**Caenorhabditis elegans gly-8, Probable N-acetylgalactosaminyltransferase 8**

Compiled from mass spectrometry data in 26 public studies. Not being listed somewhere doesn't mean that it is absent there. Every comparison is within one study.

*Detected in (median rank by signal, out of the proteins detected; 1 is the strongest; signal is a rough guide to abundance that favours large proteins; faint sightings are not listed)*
dauer larva	rank 520 of 3100 (1 study)
L4 larva	rank 790 of 3800 (2 studies, 630 to 960)
whole animal	rank 880 of 4700 (4 studies, 730 to 1200)
whole body	rank 1000 of 5100 (8 studies, middle half 870 to 1200)
young adult	rank 1200 of 4900 (3 studies, 740 to 1400)
larva	rank 1000 of 3300 (1 study)
whole organism	rank 1100 of 4100 (6 studies, 960 to 2300)
adult worm	rank 870 of 2100 (1 study)

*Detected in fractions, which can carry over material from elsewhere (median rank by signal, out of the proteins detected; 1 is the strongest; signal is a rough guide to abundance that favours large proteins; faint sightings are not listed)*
L4 larva, mitochondria	rank 370 of 5900 (1 study)

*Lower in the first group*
adult day 10 vs adult day 1, in single whole adult Caenorhabditis elegans worms: 2.2x (n=10)
adult day 10 vs adult day 5, in single whole adult Caenorhabditis elegans worms: 1.6x (n=10)
L3 larvae (exiting dauer) vs dauer larvae, in whole daf-2(e1370) mutant Caenorhabditis elegans larvae: 3.4x (n=3)
day 6 vs day 0, wild type, in insoluble protein aggregates from Caenorhabditis elegans: 3.9x (n=3)
added Hsp16.2 vs no added chaperone, in insoluble fraction of lysate from non-synchronized hsp-17 deletion Caenorhabditis elegans heated at 37 °C: quantified only in lysate alone (n=4)
added Sip1 vs no added chaperone, in insoluble fraction of lysate from non-synchronized hsp-17 deletion Caenorhabditis elegans heated at 37 °C: 3.9x (n=4)
day 5 vs day 1 of adulthood, wild type, in whole adult C. elegans worms: 3.3x (n=4)
day 15 vs day 1 of adulthood, wild type, in whole adult C. elegans worms: 2.7x (n=4)
adult day 12 vs adult day 2, both control RNAi, in whole adult Caenorhabditis elegans worms fed E. coli HT115: 3.6x (n=5)
200 µg/mL silica nanoparticles vs water mock control, in whole 4-day-old adult Caenorhabditis elegans EG1285 unc-47p::GFP GABAergic reporter worms: 1.9x (n=6)